**ppaC (Manganese-dependent inorganic pyrophosphatase) in Bacillus subtilis**

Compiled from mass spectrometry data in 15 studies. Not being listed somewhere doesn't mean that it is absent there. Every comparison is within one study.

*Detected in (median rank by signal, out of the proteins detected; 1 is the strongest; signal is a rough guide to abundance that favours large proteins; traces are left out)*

pellicle biofilm | #58 of 2500 (1 study)
cultured cells | #100 of 1600 (9 studies, middle half 85 to 130)
spores and germinating cells | #120 of 1500 (1 study)
spores | #190 of 1500 (2 studies, 190 to 200)

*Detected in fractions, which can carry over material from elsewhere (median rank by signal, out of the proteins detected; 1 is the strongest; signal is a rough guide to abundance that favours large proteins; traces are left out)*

cultured cells, soluble fraction | #62 of 1700 (1 study)
cultured cells, cytosol | #86 of 930 (2 studies, 74 to 99)

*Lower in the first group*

transition phase vs late exponential phase, ymcA deletion, in Bacillus subtilis 168 cells grown in LB: 1.5× (n=4)